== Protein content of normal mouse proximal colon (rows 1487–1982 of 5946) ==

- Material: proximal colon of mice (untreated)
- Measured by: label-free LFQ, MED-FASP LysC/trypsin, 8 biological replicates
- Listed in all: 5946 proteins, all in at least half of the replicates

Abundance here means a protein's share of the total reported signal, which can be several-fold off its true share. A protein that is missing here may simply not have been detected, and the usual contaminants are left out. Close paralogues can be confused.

1487. Acsl1 [P41216] — 100 ppm
1488. Ndufb9 [Q9CQJ8] — 100 ppm
1489. Skp1 [Q9WTX5] — 100 ppm
1490. Fkbp1a [P26883] — 100 ppm
1491. Pgrmc1 [O55022] — 100 ppm
1492. Hexb [P20060] — 100 ppm
1493. Plekha6 [Q7TQG1] — 100 ppm
1494. Timm44 [O35857] — 100 ppm
1495. Tuba1a/Tuba3a [P68369] — 100 ppm
1496. Acot13 [Q9CQR4] — 100 ppm
1497. Hspa4l [P48722] — 100 ppm
1498. Gnai3 [Q9DC51] — 100 ppm
1499. Tpd52l2 [Q9CYZ2] — 100 ppm
1500. Ykt6 [Q9CQW1] — 100 ppm
1501. Sec11a [Q9R0P6] — 100 ppm
1502. Cog3 [Q8CI04] — 100 ppm
1503. Hexa [P29416] — 100 ppm
1504. Snrpd3 [P62320] — 100 ppm
1505. Tmem33 [Q9CR67] — 100 ppm
1506. Otub1 [Q7TQI3] — 100 ppm
1507. Mpi [Q924M7] — 100 ppm
1508. Muc13 [P19467] — 100 ppm
1509. Erp29 [P57759] — 100 ppm
1510. Csde1 [Q91W50] — 100 ppm
1511. Napa [Q9DB05] — 100 ppm
1512. Glb1 [P23780] — 100 ppm
1513. Ralb [Q9JIW9] — 100 ppm
1514. Fam83h [Q148V8] — 100 ppm
1515. Casp6 [O08738] — 100 ppm
1516. Camk1d [Q8BW96] — 100 ppm
1517. Slc1a5 [P51912] — 100 ppm
1518. Mcm4 [P49717] — 100 ppm
1519. Map7 [O88735] — 100 ppm
1520. Smarca4 [Q3TKT4] — 99 ppm
1521. Snrpa [Q62189] — 99 ppm
1522. Smarca5 [Q91ZW3] — 99 ppm
1523. Mrpl12 [Q9DB15] — 99 ppm
1524. Slc35a1 [Q61420] — 99 ppm
1525. Hm13 [Q9D8V0] — 99 ppm
1526. Nipsnap3b [Q9CQE1] — 99 ppm
1527. Dkc1 [Q9ESX5] — 99 ppm
1528. Dync1li1 [Q8R1Q8] — 99 ppm
1529. Cacybp [Q9CXW3] — 99 ppm
1530. Akap12 [Q9WTQ5] — 98 ppm
1531. Gda [Q9R111] — 98 ppm
1532. Cog5 [Q8C0L8] — 98 ppm
1533. Plaa [P27612] — 98 ppm
1534. Pcna [P17918] — 98 ppm
1535. Itga3 [Q62470] — 98 ppm
1536. Clptm1 [Q8VBZ3] — 98 ppm
1537. Prpsap1 [Q9D0M1] — 98 ppm
1538. Rtn3 [Q9ES97] — 97 ppm
1539. Myg1 [Q9JK81] — 97 ppm
1540. Fga [E9PV24] — 97 ppm
1541. Parp1 [P11103] — 97 ppm
1542. Xpo7 [Q9EPK7] — 97 ppm
1543. Snrpg [P62309] — 97 ppm
1544. Atp5pf [P97450] — 97 ppm
1545. Tsg101 [Q61187] — 97 ppm
1546. Eif5b [Q05D44] — 97 ppm
1547. Myo1b [P46735] — 97 ppm
1548. Sec24a [Q3U2P1] — 97 ppm
1549. Acot2 [Q9QYR9] — 97 ppm
1550. Acat2 [Q8CAY6] — 97 ppm
1551. Ppp3ca [P63328] — 96 ppm
1552. Blvra [Q9CY64] — 96 ppm
1553. Gsdmd [Q9D8T2] — 96 ppm
1554. Macf1 [Q9QXZ0] — 96 ppm
1555. Ndufc2 [Q9CQ54] — 96 ppm
1556. Prrc2c [Q3TLH4] — 96 ppm
1557. Pdcd4 [Q61823] — 96 ppm
1558. Nfs1 [Q9Z1J3] — 96 ppm
1559. Abcf1 [Q6P542] — 95 ppm
1560. Kbtbd11 [Q8BNW9] — 95 ppm
1561. Eif5 [P59325] — 95 ppm
1562. Pcsk1n [Q9QXV0] — 95 ppm
1563. Srsf5 [O35326] — 95 ppm
1564. Slc6a14 [Q9JMA9] — 95 ppm
1565. Vps51 [Q3UVL4] — 95 ppm
1566. Eif3i [Q9QZD9] — 95 ppm
1567. Cdc5l [Q6A068] — 95 ppm
1568. Tkfc [Q8VC30] — 94 ppm
1569. Hip1r [Q9JKY5] — 94 ppm
1570. Ndufb3 [Q9CQZ6] — 94 ppm
1571. Slc4a2 [P13808] — 94 ppm
1572. Eif3h [Q91WK2] — 94 ppm
1573. Dera [Q91YP3] — 94 ppm
1574. Metap2 [O08663] — 94 ppm
1575. Acad8 [Q9D7B6] — 94 ppm
1576. Btf3l4 [Q9CQH7] — 94 ppm
1577. Ndufab1 [Q9CR21] — 93 ppm
1578. Golim4 [Q8BXA1] — 93 ppm
1579. Anapc2 [Q8BZQ7] — 93 ppm
1580. Gps1 [Q99LD4] — 93 ppm
1581. Cog4 [Q8R1U1] — 93 ppm
1582. Usp7 [Q6A4J8] — 93 ppm
1583. Rcc1 [Q8VE37] — 93 ppm
1584. Add3 [Q9QYB5] — 93 ppm
1585. Timm50 [Q9D880] — 93 ppm
1586. Polr2b [Q8CFI7] — 93 ppm
1587. Rpl37a [P61514] — 92 ppm
1588. Abhd11 [Q8K4F5] — 92 ppm
1589. Tspan8 [Q8R3G9] — 92 ppm
1590. Pdcd10 [Q8VE70] — 92 ppm
1591. Irgm1 [Q60766] — 92 ppm
1592. Mthfd1l [Q3V3R1] — 92 ppm
1593. Spcs2 [Q9CYN2] — 92 ppm
1594. Ktn1 [Q61595] — 92 ppm
1595. Igf2r [Q07113] — 92 ppm
1596. Fkbp3 [Q62446] — 92 ppm
1597. Dhrs4 [Q99LB2] — 91 ppm
1598. Naxe [Q8K4Z3] — 91 ppm
1599. Adss2 [P46664] — 91 ppm
1600. Rsu1 [Q01730] — 91 ppm
1601. Gnpnat1 [Q9JK38] — 91 ppm
1602. Sec11c [Q9D8V7] — 91 ppm
1603. Larp1 [Q6ZQ58] — 91 ppm
1604. 1810065E05Rik [Q5NC41] — 91 ppm
1605. U2surp [Q6NV83] — 91 ppm
1606. Tes [P47226] — 90 ppm
1607. Mccc2 [Q3ULD5] — 90 ppm
1608. Srp54 [P14576] — 90 ppm
1609. Gsdme [Q9Z2D3] — 90 ppm
1610. Gipc2 [Q9Z2H7] — 90 ppm
1611. Atp6v0a1 [Q9Z1G4] — 90 ppm
1612. Gba1 [P17439] — 90 ppm
1613. Ppp2r5d [Q91V89] — 90 ppm
1614. Prmt1 [Q9JIF0] — 90 ppm
1615. Vps29 [Q9QZ88] — 90 ppm
1616. Fkbp5 [Q64378] — 90 ppm
1617. Dazap1 [Q9JII5] — 90 ppm
1618. Fis1 [Q9CQ92] — 90 ppm
1619. Ero1a [Q8R180] — 90 ppm
1620. Adam10 [O35598] — 90 ppm
1621. Dek [Q7TNV0] — 89 ppm
1622. Rfk [Q8CFV9] — 89 ppm
1623. Coro7 [Q9D2V7] — 89 ppm
1624. Pcyox1 [Q9CQF9] — 89 ppm
1625. QNG1 [G3X8U3] — 89 ppm
1626. Rps21 [Q9CQR2] — 89 ppm
1627. Lgals3bp [Q07797] — 89 ppm
1628. Itga2 [Q62469] — 89 ppm
1629. Dsc2 [P55292] — 89 ppm
1630. Kgd4 [Q9CQX8] — 89 ppm
1631. Sbds [P70122] — 89 ppm
1632. Dcxr [Q91X52] — 89 ppm
1633. Arrb1 [Q8BWG8] — 89 ppm
1634. Nsun2 [Q1HFZ0] — 88 ppm
1635. Gc [P21614] — 88 ppm
1636. Ptgr1 [Q91YR9] — 88 ppm
1637. Lypla1 [P97823] — 88 ppm
1638. Cd44 [P15379] — 88 ppm
1639. Dock1 [Q8BUR4] — 88 ppm
1640. Tpp1 [O89023] — 88 ppm
1641. Aup1 [P70295] — 88 ppm
1642. Gclc [P97494] — 88 ppm
1643. Slc35c1 [Q8BLX4] — 87 ppm
1644. Ppp5c [Q60676] — 87 ppm
1645. Arf6 [P62331] — 87 ppm
1646. Fuca1 [Q99LJ1] — 86 ppm
1647. Apol10a [Q8CCA5] — 86 ppm
1648. Nhsl3 [A2A7S8] — 86 ppm
1649. Snx3 [O70492] — 86 ppm
1650. Gak [Q99KY4] — 86 ppm
1651. Nsdhl [Q9R1J0] — 86 ppm
1652. Epx [P49290] — 86 ppm
1653. Cops4 [O88544] — 86 ppm
1654. Pnpo [Q91XF0] — 85 ppm
1655. Tomm40 [Q9QYA2] — 85 ppm
1656. Vps52 [Q8C754] — 85 ppm
1657. Ptgs1 [P22437] — 85 ppm
1658. Oxsr1 [Q6P9R2] — 85 ppm
1659. Sec16a [E9QAT4] — 85 ppm
1660. H2-K1 [P01901] — 85 ppm
1661. Rbbp4 [Q60972] — 85 ppm
1662. Sdc1 [P18828] — 85 ppm
1663. Itpa [Q9D892] — 85 ppm
1664. Sort1 [Q6PHU5] — 85 ppm
1665. Pabpn1 [Q8CCS6] — 85 ppm
1666. Nlrp6 [Q91WS2] — 85 ppm
1667. Sae1 [Q9R1T2] — 85 ppm
1668. Eif1ax [Q8BMJ3] — 85 ppm
1669. Rab3d [P35276] — 85 ppm
1670. Gstt2 [Q61133] — 85 ppm
1671. Mtpn [P62774] — 85 ppm
1672. Cds2 [Q99L43] — 84 ppm
1673. Rps29 [P62274] — 84 ppm
1674. Spg7 [Q3ULF4] — 84 ppm
1675. Abhd6 [Q8R2Y0] — 84 ppm
1676. F11r [O88792] — 84 ppm
1677. Cog2 [Q921L5] — 84 ppm
1678. Fdxr [Q61578] — 84 ppm
1679. Pla2g4a [P47713] — 84 ppm
1680. Ern2 [Q9Z2E3] — 83 ppm
1681. Rab18 [P35293] — 83 ppm
1682. Sf1 [Q64213] — 83 ppm
1683. Tnpo3 [Q6P2B1] — 83 ppm
1684. Csnk1a1 [Q8BK63] — 83 ppm
1685. Hnrnph2 [P70333] — 83 ppm
1686. Lnpep [Q8C129] — 83 ppm
1687. Casp7 [P97864] — 83 ppm
1688. Acsl5 [Q8JZR0] — 83 ppm
1689. Rras [P10833] — 82 ppm
1690. Pdap1 [Q3UHX2] — 82 ppm
1691. Emd [O08579] — 82 ppm
1692. F13a1 [Q8BH61] — 82 ppm
1693. Ddx39a [Q8VDW0] — 82 ppm
1694. Atad1 [Q9D5T0] — 82 ppm
1695. Impdh2 [P24547] — 82 ppm
1696. Umps [P13439] — 82 ppm
1697. Atp6v1e1 [P50518] — 82 ppm
1698. Lama4 [P97927] — 82 ppm
1699. Atxn2l [Q7TQH0] — 82 ppm
1700. Scarb2 [O35114] — 82 ppm
1701. Epb41l1 [Q9Z2H5] — 81 ppm
1702. Ddx19a [Q61655] — 81 ppm
1703. Aldh5a1 [Q8BWF0] — 81 ppm
1704. Tln2 [Q71LX4] — 81 ppm
1705. Sgpl1 [Q8R0X7] — 81 ppm
1706. Akr1c12 [Q9JLI0] — 81 ppm
1707. Acot8 [P58137] — 81 ppm
1708. Rab1b [Q9D1G1] — 81 ppm
1709. Gclm [O09172] — 81 ppm
1710. Serhl [Q9EPB5] — 81 ppm
1711. Snrpn/Snrpb [P63163] — 80 ppm
1712. Prkaa1 [Q5EG47] — 80 ppm
1713. Lemd2 [Q6DVA0] — 80 ppm
1714. Sdf4 [Q61112] — 80 ppm
1715. Slc4a7 [A0A286YCX2] — 80 ppm
1716. Rab8a [P55258] — 80 ppm
1717. Tapbp [Q9R233] — 80 ppm
1718. Txndc12 [Q9CQU0] — 80 ppm
1719. Mgam2-ps [A0A571BDS5] — 80 ppm
1720. Cbx3 [P23198] — 80 ppm
1721. Mrpl39 [Q9JKF7] — 80 ppm
1722. Sphk2 [Q9JIA7] — 79 ppm
1723. Gvin1 [Q80SU7] — 79 ppm
1724. Gfm1 [Q8K0D5] — 79 ppm
1725. Mob1b [Q8BPB0] — 79 ppm
1726. Tbcb [Q9D1E6] — 79 ppm
1727. Ssr4 [Q62186] — 79 ppm
1728. Ilf3 [Q9Z1X4] — 79 ppm
1729. Aldh4a1 [Q8CHT0] — 79 ppm
1730. Nap1l4 [Q78ZA7] — 79 ppm
1731. Mydgf [Q9CPT4] — 79 ppm
1732. Sec63 [Q8VHE0] — 79 ppm
1733. Nudt21 [Q9CQF3] — 79 ppm
1734. Rock2 [P70336] — 79 ppm
1735. Mat2b [Q99LB6] — 79 ppm
1736. Zc3h15 [Q3TIV5] — 79 ppm
1737. Sugt1 [Q9CX34] — 79 ppm
1738. Tmem214 [Q8BM55] — 79 ppm
1739. Ldhb [P16125] — 79 ppm
1740. Arhgef16 [Q3U5C8] — 79 ppm
1741. Tmem43 [Q9DBS1] — 79 ppm
1742. Comtd1 [Q8BIG7] — 79 ppm
1743. Cdc37 [Q61081] — 79 ppm
1744. Slk [O54988] — 78 ppm
1745. Galnt6 [Q8C7U7] — 78 ppm
1746. Asns [Q61024] — 78 ppm
1747. Cdc42bpb [Q7TT50] — 78 ppm
1748. Hibadh [Q99L13] — 78 ppm
1749. Ssr3 [Q9DCF9] — 78 ppm
1750. Ca4 [Q64444] — 78 ppm
1751. Ints7 [Q7TQK1] — 78 ppm
1752. Uap1l1 [Q3TW96] — 78 ppm
1753. Nectin2 [P32507] — 77 ppm
1754. Eps8l3 [Q91WL0] — 77 ppm
1755. Ptpa [P58389] — 77 ppm
1756. Prph [P15331] — 77 ppm
1757. Cisd2 [Q9CQB5] — 77 ppm
1758. Ttr [P07309] — 77 ppm
1759. Fam83e [Q80XS7] — 77 ppm
1760. Dhcr7 [O88455] — 77 ppm
1761. Aldh7a1 [Q9DBF1] — 77 ppm
1762. Prmt5 [Q8CIG8] — 77 ppm
1763. Slc4a4 [O88343] — 77 ppm
1764. Calb2 [Q08331] — 77 ppm
1765. Drg1 [P32233] — 77 ppm
1766. Ggt5 [Q9Z2A9] — 77 ppm
1767. Golga4 [Q91VW5] — 77 ppm
1768. Slc67a1 [Q78KK3] — 77 ppm
1769. Gusb [P12265] — 77 ppm
1770. Cmbl [Q8R1G2] — 76 ppm
1771. Ssbp1 [Q9CYR0] — 76 ppm
1772. Sh3bgrl3 [Q91VW3] — 76 ppm
1773. Sntb2 [Q61235] — 76 ppm
1774. Ogt [Q8CGY8] — 76 ppm
1775. Ckap5 [A2AGT5] — 76 ppm
1776. Coa3 [Q9D2R6] — 76 ppm
1777. Tsfm [Q9CZR8] — 76 ppm
1778. Srprb [P47758] — 76 ppm
1779. Naxd [Q9CZ42] — 75 ppm
1780. Efl1 [Q8C0D5] — 75 ppm
1781. Tor1aip2 [Q8BYU6] — 75 ppm
1782. Qsox1 [Q8BND5] — 75 ppm
1783. Tfam [P40630] — 75 ppm
1784. Slc12a7 [Q9WVL3] — 75 ppm
1785. Scrn2 [Q8VCA8] — 75 ppm
1786. Cstf2 [Q8BIQ5] — 75 ppm
1787. Myadm [O35682] — 75 ppm
1788. Ebp [P70245] — 75 ppm
1789. Aldh1a7 [O35945] — 75 ppm
1790. Coq5 [Q9CXI0] — 75 ppm
1791. M6pr [P24668] — 75 ppm
1792. B3gnt6 [Q3USF0] — 75 ppm
1793. Apmap [Q9D7N9] — 75 ppm
1794. Ufl1 [Q8CCJ3] — 75 ppm
1795. Prkacb [P68181] — 75 ppm
1796. Golga5 [Q9QYE6] — 75 ppm
1797. Elob [P62869] — 74 ppm
1798. Zyx [Q62523] — 74 ppm
1799. Tbca [P48428] — 74 ppm
1800. Sorbs1 [Q62417] — 74 ppm
1801. Tinagl1 [Q99JR5] — 74 ppm
1802. Ephx2 [P34914] — 74 ppm
1803. Mrps30 [Q9D0G0] — 74 ppm
1804. Nbeal2 [Q6ZQA0] — 74 ppm
1805. Plgrkt [Q9D3P8] — 74 ppm
1806. Pdcd6 [P12815] — 74 ppm
1807. Pds5a [Q6A026] — 74 ppm
1808. Unc45a [Q99KD5] — 74 ppm
1809. Psmd4 [O35226] — 74 ppm
1810. Pabpc4 [Q6PHQ9] — 74 ppm
1811. Cpne1 [Q8C166] — 74 ppm
1812. Septin5 [Q9Z2Q6] — 74 ppm
1813. Cyp51a1 [Q8K0C4] — 74 ppm
1814. Itga1 [Q3V3R4] — 74 ppm
1815. Mtco1 [P00397] — 73 ppm
1816. Tgfb1i1 [Q62219] — 73 ppm
1817. Aimp1 [P31230] — 73 ppm
1818. Csad [Q9DBE0] — 73 ppm
1819. Rin1 [Q921Q7] — 73 ppm
1820. Abi1 [Q8CBW3] — 73 ppm
1821. Man2b1 [O09159] — 73 ppm
1822. Skic3 [F8VPK0] — 73 ppm
1823. Vps25 [Q9CQ80] — 73 ppm
1824. Tars2 [Q3UQ84] — 73 ppm
1825. Timm13 [P62075] — 73 ppm
1826. Supt5h [O55201] — 72 ppm
1827. Guk1 [E9Q7K1] — 72 ppm
1828. Mecp2 [Q9Z2D6] — 72 ppm
1829. Wasf2 [Q8BH43] — 72 ppm
1830. Ist1 [Q9CX00] — 72 ppm
1831. Lss [Q8BLN5] — 72 ppm
1832. Lgmn [O89017] — 72 ppm
1833. Slmap [Q3URD3] — 72 ppm
1834. Pdlim7 [Q3TJD7] — 72 ppm
1835. Golga2 [Q921M4] — 72 ppm
1836. Magoh/Magohb [P61327] — 72 ppm
1837. Igf2bp2 [Q5SF07] — 72 ppm
1838. Agk [Q9ESW4] — 72 ppm
1839. Ube2k [P61087] — 72 ppm
1840. Nt5c3a [Q9D020] — 72 ppm
1841. Micos10 [Q7TNS2] — 72 ppm
1842. Rhog [P84096] — 72 ppm
1843. Susd2 [Q9DBX3] — 71 ppm
1844. Plekha7 [Q3UIL6] — 71 ppm
1845. Plpbp [Q9Z2Y8] — 71 ppm
1846. Cops3 [O88543] — 71 ppm
1847. Synj2bp [Q9D6K5] — 71 ppm
1848. Dhrs1 [Q99L04] — 71 ppm
1849. Idi1 [P58044] — 71 ppm
1850. Endog [O08600] — 71 ppm
1851. Psme3 [P61290] — 71 ppm
1852. Satb2 [Q8VI24] — 71 ppm
1853. Ccdc22 [Q9JIG7] — 71 ppm
1854. Hdhd2 [Q3UGR5] — 71 ppm
1855. Grhpr [Q91Z53] — 71 ppm
1856. Aspscr1 [Q8VBT9] — 71 ppm
1857. Ncbp1 [Q3UYV9] — 71 ppm
1858. Fau [P62862] — 70 ppm
1859. Cpsf1 [Q9EPU4] — 70 ppm
1860. Rbm25 [B2RY56] — 70 ppm
1861. Pts [Q9R1Z7] — 70 ppm
1862. Chmp5 [Q9D7S9] — 70 ppm
1863. Cyrib [Q921M7] — 70 ppm
1864. Nup210 [Q9QY81] — 70 ppm
1865. Ppm1a [P49443] — 70 ppm
1866. Eif2b4 [Q61749] — 70 ppm
1867. Ifi47 [Q61635] — 70 ppm
1868. Hagh [Q99KB8] — 70 ppm
1869. Fgb [Q8K0E8] — 70 ppm
1870. Gopc [Q8BH60] — 69 ppm
1871. Col4a2 [P08122] — 69 ppm
1872. Gga1 [Q8R0H9] — 69 ppm
1873. Thop1 [Q8C1A5] — 69 ppm
1874. Synpo2 [Q91YE8] — 69 ppm
1875. Prpf6 [Q91YR7] — 69 ppm
1876. Dag1 [Q62165] — 69 ppm
1877. Dhx32 [Q8BZS9] — 69 ppm
1878. Parp4 [E9PYK3] — 69 ppm
1879. Relch [Q148V7] — 69 ppm
1880. Naip1 [Q9QWK5] — 69 ppm
1881. Cyp4b1 [Q64462] — 69 ppm
1882. Bclaf1 [Q8K019] — 69 ppm
1883. Ostf1 [Q62422] — 69 ppm
1884. Hgs [Q99LI8] — 69 ppm
1885. Ddi2 [A2ADY9] — 69 ppm
1886. Nme3 [Q9WV85] — 69 ppm
1887. Akap9 [Q70FJ1] — 68 ppm
1888. Tubb6 [Q922F4] — 68 ppm
1889. Slc35a2 [Q9R0M8] — 68 ppm
1890. Micu1 [Q8VCX5] — 68 ppm
1891. Trmt112 [Q9DCG9] — 68 ppm
1892. Nup133 [Q8R0G9] — 68 ppm
1893. Ahsg [P29699] — 68 ppm
1894. Mgam [A0A571BF69] — 68 ppm
1895. Adpgk [Q8VDL4] — 68 ppm
1896. Eif4e [P63073] — 68 ppm
1897. Eif3k [Q9DBZ5] — 68 ppm
1898. Npepl1 [Q6NSR8] — 68 ppm
1899. Lin7c [O88952] — 68 ppm
1900. Sf3a3 [Q9D554] — 67 ppm
1901. Mrpl44 [Q9CY73] — 67 ppm
1902. Cul1 [Q9WTX6] — 67 ppm
1903. Trim25 [Q61510] — 67 ppm
1904. Ociad1 [Q9CRD0] — 67 ppm
1905. Exoc3 [Q6KAR6] — 67 ppm
1906. Pelp1 [Q9DBD5] — 67 ppm
1907. Gfm2 [Q8R2Q4] — 67 ppm
1908. Cxadr [P97792] — 67 ppm
1909. Nup160 [Q9Z0W3] — 67 ppm
1910. Ndufs5 [Q99LY9] — 67 ppm
1911. Eloc [P83940] — 67 ppm
1912. Cyp4f14 [Q9EP75] — 67 ppm
1913. Rdh11 [Q9QYF1] — 67 ppm
1914. Sel1l [Q9Z2G6] — 67 ppm
1915. Ralgapb [Q8BQZ4] — 67 ppm
1916. Chp2 [Q9D869] — 67 ppm
1917. Mrpl4 [Q9DCU6] — 67 ppm
1918. Fahd1 [Q8R0F8] — 67 ppm
1919. Baiap2l1 [Q9DBJ3] — 66 ppm
1920. Fut8 [Q9WTS2] — 66 ppm
1921. Stk24 [Q99KH8] — 66 ppm
1922. Raver1 [Q9CW46] — 66 ppm
1923. Dnaja3 [Q99M87] — 66 ppm
1924. Dym [Q8CHY3] — 66 ppm
1925. Eps15l1 [Q60902] — 66 ppm
1926. Kdm1a [Q6ZQ88] — 66 ppm
1927. Golga3 [P55937] — 66 ppm
1928. Acot9 [Q9R0X4] — 66 ppm
1929. Acp1 [Q9D358] — 66 ppm
1930. Kiaa2013 [Q91X21] — 66 ppm
1931. Abracl [Q4KML4] — 66 ppm
1932. Ctsb [P10605] — 66 ppm
1933. Uba7 [Q9DBK7] — 66 ppm
1934. Ppp2r5e [Q61151] — 66 ppm
1935. Hmgcs1 [Q8JZK9] — 66 ppm
1936. Dnmt1 [P13864] — 66 ppm
1937. Atp6v0a2 [P15920] — 66 ppm
1938. H2bc21 [Q64524] — 65 ppm
1939. Pdk3 [Q922H2] — 65 ppm
1940. Prkar1a [Q9DBC7] — 65 ppm
1941. Prodh [Q9WU79] — 65 ppm
1942. Kras [P32883] — 65 ppm
1943. Tmx3 [Q8BXZ1] — 65 ppm
1944. Ndufa3 [Q9CQ91] — 65 ppm
1945. Slc35b2 [Q91ZN5] — 65 ppm
1946. Lmod1 [Q8BVA4] — 65 ppm
1947. Tcea1 [P10711] — 65 ppm
1948. Eif2a [Q8BJW6] — 65 ppm
1949. Ipo9 [Q91YE6] — 65 ppm
1950. Src [P05480] — 65 ppm
1951. Ctsc [P97821] — 65 ppm
1952. Appl1 [Q8K3H0] — 64 ppm
1953. Atp6v0d1 [P51863] — 64 ppm
1954. Pla2g4c [Q64GA5] — 64 ppm, found in 7 of 8
1955. Tom1 [O88746] — 64 ppm
1956. Cant1 [Q8VCF1] — 64 ppm
1957. Crmp1 [P97427] — 64 ppm
1958. Gnaq [P21279] — 64 ppm
1959. Polr2a [P08775] — 64 ppm
1960. Galnt10 [Q6P9S7] — 64 ppm
1961. Cops2 [P61202] — 64 ppm
1962. Pck1 [Q9Z2V4] — 64 ppm
1963. Stmn1 [P54227] — 64 ppm
1964. Swap70 [Q6A028] — 64 ppm
1965. Vps45 [P97390] — 64 ppm
1966. Trip12 [G5E870] — 64 ppm
1967. Tcerg1 [Q8CGF7] — 64 ppm
1968. Ltn1 [Q6A009] — 64 ppm
1969. Rhot2 [Q8JZN7] — 64 ppm
1970. Fen1 [P39749] — 63 ppm
1971. Entpd2 [O55026] — 63 ppm
1972. Mapre2 [Q8R001] — 63 ppm
1973. Pold1 [P52431] — 63 ppm
1974. Ubxn4 [Q8VCH8] — 63 ppm
1975. Sdf2l1 [Q9ESP1] — 63 ppm
1976. Scamp1 [Q8K021] — 63 ppm
1977. Cul3 [Q9JLV5] — 63 ppm
1978. Lama2 [Q60675] — 63 ppm
1979. Mapk13 [Q9Z1B7] — 63 ppm
1980. Atp5mk [Q78IK2] — 62 ppm
1981. Sec24b [Q80ZX0] — 62 ppm
1982. Cdk5 [P49615] — 62 ppm